Title: CTPA1 Carboxyl-terminal-processing peptidase 1, chloroplastic, Arabidopsis thaliana

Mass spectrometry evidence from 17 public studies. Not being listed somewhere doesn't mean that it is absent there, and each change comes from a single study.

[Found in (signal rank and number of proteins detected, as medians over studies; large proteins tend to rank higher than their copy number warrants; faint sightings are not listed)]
whole plant | #2200 of 8500 (2 studies, 2000 to 2500)
leaf | #1900 of 3700 (3 studies, 1500 to 2800)
shoot | #2600 of 6000 (3 studies, 2200 to 3100)
seedling | #2600 of 4900 (7 studies, 1100 to 4200)

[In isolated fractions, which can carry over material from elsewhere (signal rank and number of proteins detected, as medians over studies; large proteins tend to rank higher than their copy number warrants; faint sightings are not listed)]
shoot, thylakoids | #680 of 2600 (1 study)

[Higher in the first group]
24 h white light vs 0 h (etiolated), in whole seedlings of Arabidopsis thaliana Col-0 grown 3 days in the dark: 6.7x (n=3)
48 h white light vs 0 h (etiolated), in whole seedlings of Arabidopsis thaliana Col-0 grown 3 days in the dark: 14x (n=3)
72 h white light vs 0 h (etiolated), in whole seedlings of Arabidopsis thaliana Col-0 grown 3 days in the dark: 15x (n=3)
96 h white light vs 0 h (etiolated), in whole seedlings of Arabidopsis thaliana Col-0 grown 3 days in the dark: 14x (n=3)
deg1 mutant vs wild type after 24 h in liquid medium, in 15-day-old Arabidopsis thaliana Col-0 seedlings grown on MS agar with 1% sucrose: 2.3x (n=5)

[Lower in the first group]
nitrogen starvation vs control with nitrogen, in Arabidopsis thaliana Col-0 plants: 2.5x (n=4)
carbon starvation vs control with carbon, in atg5 knockout, in Arabidopsis thaliana plants: 6.6x (n=4)